**RNH1 – Ribonuclease inhibitor, Canis lupus**

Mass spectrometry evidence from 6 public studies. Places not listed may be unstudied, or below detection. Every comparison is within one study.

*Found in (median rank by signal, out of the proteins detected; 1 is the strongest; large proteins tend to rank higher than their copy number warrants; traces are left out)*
  endothelial colony-forming cells [no. 380 of 7200 (1 study)]
  mammary tumor [no. 430 of 2000 (1 study)]
  MDCK cells (Canis lupus familiaris with Influenza A virus) [no. 640 of 1300 (1 study)]
  SI-6 cells (Canis lupus familiaris with Influenza A virus) [no. 670 of 1300 (1 study)]

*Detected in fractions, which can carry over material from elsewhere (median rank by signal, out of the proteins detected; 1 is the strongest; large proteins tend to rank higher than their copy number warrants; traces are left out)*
  dog uterine stromal cells, extracellular vesicles [no. 510 of 2200 (1 study)]
  distal colon, mucus [no. 730 of 3600 (1 study)]
  proximal colon, mucus [no. 820 of 3200 (1 study)]
  cecum, mucus [no. 790 of 2700 (1 study)]
  jejunum, mucus [no. 1000 of 3500 (1 study)]

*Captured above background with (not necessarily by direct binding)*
  Pals1-APEX2-EGFP with H2O2 (0 min) vs no-peroxide control — streptavidin pull-downs of APEX2 proximity-labelled proteins from MDCK-II cells — 6.8x (n=3)